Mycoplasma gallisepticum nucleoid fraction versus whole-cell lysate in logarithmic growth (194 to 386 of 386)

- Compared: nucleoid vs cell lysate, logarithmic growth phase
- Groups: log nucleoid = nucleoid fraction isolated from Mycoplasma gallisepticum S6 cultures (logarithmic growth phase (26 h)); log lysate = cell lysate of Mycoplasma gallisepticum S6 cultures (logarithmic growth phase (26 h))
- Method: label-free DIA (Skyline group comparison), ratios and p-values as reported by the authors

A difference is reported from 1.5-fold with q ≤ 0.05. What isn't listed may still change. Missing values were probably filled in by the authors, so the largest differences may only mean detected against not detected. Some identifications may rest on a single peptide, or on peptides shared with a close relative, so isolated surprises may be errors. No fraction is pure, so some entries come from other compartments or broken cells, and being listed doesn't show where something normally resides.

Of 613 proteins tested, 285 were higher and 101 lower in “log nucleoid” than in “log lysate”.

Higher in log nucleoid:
gene	name	fold change
GCW_01215	Protease	3x
GCW_03230	Putative ribosomal protein	3x
dnaJ_7	Molecular chaperone DnaJ	3x
gyrA	DNA gyrase subunit A	2.9x
rpsD	30S ribosomal protein S4	2.9x
GCW_91851	Uncharacterized protein	2.9x
GCW_00500	Protease	2.9x
gidB	Ribosomal RNA small subunit methyltransferase G	2.9x
polC	DNA polymerase III PolC-type	2.9x
rluA_1	Pseudouridine synthase	2.9x
GCW_00710	DUF2779 domain-containing protein	2.9x
hrcA	Heat-inducible transcription repressor HrcA	2.9x
GCW_01705	DUF31 domain-containing protein	2.9x
GCW_90537	Mutator family transposase	2.9x
GCW_04005	Metal-dependent phosphohydrolase	2.9x
GCW_01550	Polymerase/histidinol phosphatase N-terminal domain-containing protein	2.8x
GCW_02360	Type I restriction endonuclease subunit S	2.8x
rnhC	Ribonuclease	2.8x
crmB	Cytadherence protein B	2.8x
ispG	4-hydroxy-3-methylbut-2-en-1-yl diphosphate synthase (flavodoxin)	2.8x
GCW_02505	Uncharacterized protein	2.7x
GCW_02185	SAM-dependent methyltransferase	2.7x
cbiO	Energy-coupling factor transporter ATP-binding protein EcfA	2.7x
GCW_02540	Xaa-Pro aminopeptidase	2.7x
GCW_01525	Bifunctional protein: major facilitator superfamily transporter and SAM-dependent methyltransferase	2.7x
trkG	Cation transporter	2.6x
ppa	Inorganic pyrophosphatase	2.6x
rplB	50S ribosomal protein L2	2.6x
ffh	Signal recognition particle protein	2.6x
GCW_02490	Phospholipid-binding protein	2.6x
GCW_02365	Type I restriction enzyme R Protein	2.6x
rpmB	50S ribosomal protein L28	2.6x
GCW_01755	Phosphatidylglycerol lysyltransferase C-terminal domain-containing protein	2.5x
GCW_00525	Peptidase S8	2.5x
pheT	Phenylalanine--tRNA ligase beta subunit	2.5x
GCW_03195	Lipoprotein	2.5x
lgt	Phosphatidylglycerol--prolipoprotein diacylglyceryl transferase	2.5x
spoT	Guanosine polyphosphate pyrophosphohydrolase	2.5x
GCW_01540	Uncharacterized protein	2.5x
GCW_00840	Uncharacterized protein	2.5x
GCW_01470	Transmembrane protein	2.5x
pgsA	CDP-diacylglycerol-glycerol-3-phosphate3-phosphatidyltransferase	2.5x
ftsZ	Cell division protein FtsZ	2.5x
GCW_02855	RNA helicase	2.4x
glyA	Serine hydroxymethyltransferase	2.4x
GCW_02570	Uncharacterized protein	2.4x
ssb	Single-stranded DNA-binding protein	2.4x
cmk	Cytidylate kinase	2.4x
GCW_01255	Uncharacterized protein	2.4x
miaA	tRNA dimethylallyltransferase	2.4x
GCW_00115	ABC transporter ATP-binding protein	2.4x
GCW_02775	Deoxyguanosine kinase	2.3x
exo	5'-3' exonuclease	2.3x
GCW_03505	DUF2179 domain-containing protein	2.3x
GCW_92433	Mutator family transposase	2.3x
GCW_92548	Mutator family transposase	2.3x
GCW_03165	DUF3713 domain-containing protein	2.3x
thiI	Probable tRNA sulfurtransferase	2.3x
hatA	High affinity transport system protein	2.3x
GCW_00725	Probable transcriptional regulatory protein GCW_00725	2.3x
dut	Deoxyuridine 5'-triphosphate nucleotidohydrolase	2.3x
GCW_02110	ABC transporter permease	2.3x
prfA	Peptide chain release factor 1	2.3x
GCW_03585	Serine/threonine protein kinase	2.3x
GCW_03125	Haloacid dehalogenase	2.3x
rny	Ribonuclease Y	2.3x
tilS	tRNA(Ile)-lysidine synthase	2.2x
hemK	Modification methylase HemK	2.2x
GCW_01665	Mutator family transposase	2.2x
GCW_01980	Transposase	2.2x
scpB	Segregation and condensation protein B	2.2x
GCW_03185	Sialidase	2.2x
GCW_00980	Lipoprotein	2.2x
licA	Choline kinase	2.2x
atpH	ATP synthase subunit delta	2.1x
mscL	Large conductance mechanosensitive channel protein MscL	2.1x
GCW_04035	Uncharacterized protein	2.1x
GCW_02180	NGG1p interacting factor 3	2.1x
GCW_00900	Uncharacterized protein	2.1x
dps	DNA-binding ferritin-like protein	2.1x
GCW_03170	Lipoprotein	2.1x
ftsK	Cell division protein FtsK	2.1x
pepA	Peptidase M17	2.1x
yidC	Preprotein translocase subunit YidC	2.1x
GCW_03860	Uncharacterized protein	2.1x
GCW_90646	Mutator family transposase	2.1x
GCW_01430	Sugar ABC transporter ATP-binding protein	2.1x
GCW_02300	AAA ATPase containing von Willebrand factor type A (VWA) domain	2.1x
GCW_00855	Multidrug and toxic compound extrusion family protein	2.1x
hisS	Histidine--tRNA ligase	2.1x
GCW_91508	Mutator family transposase	2.1x
GCW_01490	ABC transporter permease, FtsX superfamily	2x
GCW_02355	Type I restriction endonuclease subunit M	2x
GCW_91652	Mutator family transposase	2x
rpsQ	30S ribosomal protein S17	2x
secE	Preprotein translocase subunit SecE	2x
rpmC	50S ribosomal protein L29	2x
dnaX	DNA polymerase III subunit gamma/tau	2x
GCW_00545	ABC transporter	2x
GCW_90103	Mutator family transposase	2x
GCW_92659	S-adenosylmethionine synthetase	2x
acpS	Holo-[acyl-carrier-protein] synthase	2x
ksgA	Ribosomal RNA small subunit methyltransferase A	2x
ach1	Acetyl-CoA hydrolase	2x
GCW_91756	Uncharacterized protein	2x
dnaK	Chaperone protein DnaK	2x
GCW_02515	Transmembrane protein	2x
GCW_00905	Glutamine amidotransferase	2x
hsdR	Type I restriction enzyme R Protein	1.9x
GCW_00610	DUF448 domain-containing protein	1.9x
GCW_91202	Mycoplasma lipoprotein C-terminal domain-containing protein	1.9x
GCW_02820	Exopolyphosphatase-related protein	1.9x
fur	Inorganic ion uptake regulation protein, transcription factor	1.9x
GCW_02650	Uncharacterized protein	1.9x
GCW_01520	M42 glutamyl-aminopeptidase family protein	1.9x
GCW_03945	Procyclic acidic repetitive protein (PARP), M-domain IgG blocking protein	1.9x
mgtA	Cation transport ATPase	1.9x
proS	Proline--tRNA ligase	1.9x
rnmV	Ribonuclease M5	1.9x
GCW_03330	Sugar ABC transporter ATP-binding protein	1.9x
eutD	Phosphotransacetylase	1.9x
leuS	Leucine--tRNA ligase	1.9x
GCW_00420	DUF2470 domain-containing protein	1.9x
GCW_02580	Uncharacterized protein	1.9x
rplR	50S ribosomal protein L18	1.9x
rplV	50S ribosomal protein L22	1.9x
GCW_02350	XRE family transcriptional regulator	1.8x
smtA	S-adenosylmethionine-dependent methyltransferases (SAM or AdoMet-MTase), class I	1.8x
ugpC	sn-glycerol-3-phosphate ABC transporterATP-binding protein	1.8x
coaE	Dephospho-CoA kinase	1.8x
GCW_01385	Uncharacterized protein	1.8x
ybeY	Endoribonuclease YbeY	1.8x
GCW_03800	Peptidase S8	1.8x
glyS	Glycine--tRNA ligase	1.8x
GCW_02165	Uncharacterized protein	1.8x
thyA	Thymidylate synthase	1.8x
parC	DNA topoisomerase (ATP-hydrolyzing)	1.8x
GCW_01450	Lipoprotein	1.8x
rpsB	30S ribosomal protein S2	1.8x
vlhA.2.02	VlhA.2.02 variable lipoprotein family protein	1.8x
GCW_03210	DNA polymerase III subunit delta	1.8x
GCW_01870	PD-(D/E)XK endonuclease-like domain-containing protein	1.8x
GCW_90995	Heme chaperone HemW	1.8x
dnaG	DNA primase	1.8x
rbfA	Ribosome-binding factor A	1.8x
GCW_00080	Putative peptidase (DUF31)	1.8x
GCW_01235	Esterase	1.8x
GCW_02135	Calcineurin-like phosphoesterase	1.7x
rplT	50S ribosomal protein L20	1.7x
GCW_00510	Heavy metal transporter CzcA	1.7x
GCW_03885	M-domain IgG blocking protein	1.7x
GCW_01895	Esterase	1.7x
rpsR	30S ribosomal protein S18	1.7x
GCW_03655	DUF2714 domain-containing protein	1.7x
GCW_03965	Putative peptidase (DUF31)	1.7x
GCW_02410	VlhA.3.06 variable lipoprotein family protein	1.7x
GCW_03900	Putative peptidase (DUF31)	1.7x
valS	Valine--tRNA ligase	1.7x
dxr	1-deoxy-D-xylulose 5-phosphate reductoisomerase	1.7x
gmk	Guanylate kinase	1.7x
mutM	Formamidopyrimidine-DNA glycosylase	1.7x
GCW_90633	Mobile element protein	1.7x
GCW_02290	Uncharacterized protein	1.6x
dppD	Peptide ABC transporter ATP-binding protein	1.6x
smpB	SsrA-binding protein	1.6x
GCW_02000	1-deoxy-D-xylulose-5-phosphate synthase	1.6x
GCW_00465	DNA polymerase III PolC domain protein	1.6x
cysP	Peptidase C1, IgG cleavage protease	1.6x
parE	DNA topoisomerase 4 subunit B	1.6x
GCW_00170	Lipoprotein	1.6x
GCW_02455	VlhA.1.01 variable lipoprotein family protein	1.6x
fmt	Methionyl-tRNA formyltransferase	1.6x
rarA	Recombination AAA ATPase RarA	1.6x
uvrB	UvrABC system protein B	1.6x
map	Methionine aminopeptidase	1.6x
GCW_90632	Mutator family transposase	1.6x
ygjD	tRNA N6-adenosine threonylcarbamoyltransferase	1.6x
secY	Protein translocase subunit SecY	1.6x
GCW_01250	Uncharacterized protein	1.6x
GCW_02405	VlhA.1.02 variable lipoprotein family protein	1.6x
putA	Glyceraldehyde-3-phosphate dehydrogenase	1.6x
GCW_90644	Mutator family transposase	1.6x
rplS	50S ribosomal protein L19	1.6x
topA	DNA topoisomerase 1	1.6x
ftsY	Signal recognition particle receptor FtsY	1.5x
dnaJ	Molecular chaperone DnaJ	1.5x
GCW_02700	Mutator family transposase	1.5x
GCW_03780	rRNA methyltransferase	1.5x

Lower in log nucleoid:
gene name	protein	fold change
tdk	Thymidine kinase	1.6x
GCW_02595	Permease	1.5x
GCW_02510	Uncharacterized protein	1.5x
ftsH	ATP-dependent zinc metalloprotease FtsH	1.5x
GCW_01940	VlhA.1.01 variable lipoprotein family protein	1.5x